# speF (Inducible ornithine decarboxylase), Escherichia coli

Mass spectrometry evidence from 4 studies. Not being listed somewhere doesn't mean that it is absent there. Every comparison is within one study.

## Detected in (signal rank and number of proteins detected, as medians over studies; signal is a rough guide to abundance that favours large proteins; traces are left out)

  cultured cells — no. 1100 of 2000 (4 studies, 280 to 1200)

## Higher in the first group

  human serum vs RPMI medium, 2 h — Escherichia coli clinical strain B36 cells — 5× (n=6)
  human serum vs RPMI medium, 2 h — Escherichia coli clinical strain MS14384 cells — 2.7× (n=6)
  recA deletion vs wild type, both treated with ciprofloxacin — Escherichia coli ATCC 25922 cultures in LB medium — 180× (n=6)

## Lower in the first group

  nitroxoline-resistant mutant M1 vs wild type — Escherichia coli ATCC 25922 grown to early stationary phase in Mueller-Hinton broth — 3.6× (n=4)
  nitroxoline-resistant mutant M7 vs wild type — Escherichia coli ATCC 25922 grown to early stationary phase in Mueller-Hinton broth — 8.3× (n=4)
  recA deletion vs wild type, both treated with ciprofloxacin — Escherichia coli clinical isolate FI14 cultures in LB medium — 190× (n=6)